**Pseudomonas aeruginosa PA3949 – TIGR03862 family flavoprotein**

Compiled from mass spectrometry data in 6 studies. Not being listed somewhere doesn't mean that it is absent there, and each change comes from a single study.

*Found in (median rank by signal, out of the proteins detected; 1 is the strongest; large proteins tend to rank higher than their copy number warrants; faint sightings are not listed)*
cultured cells (Pseudomonas aeruginosa with Pseudomonas phage WCHPA-P1); #1400 of 3400 (1 study)
cultured cells (Pseudomonas aeruginosa with Pseudomonas phage phiKZ); #1800 of 3000 (2 studies, 1400 to 2200)
cultured cells; #2200 of 3900 (3 studies, 2200 to 2500)

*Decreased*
Pseudomonas aeruginosa cultured in LB medium to early stationary phase | oxaborole-resistant mutant 7 vs wild type | 1.6× (n=4)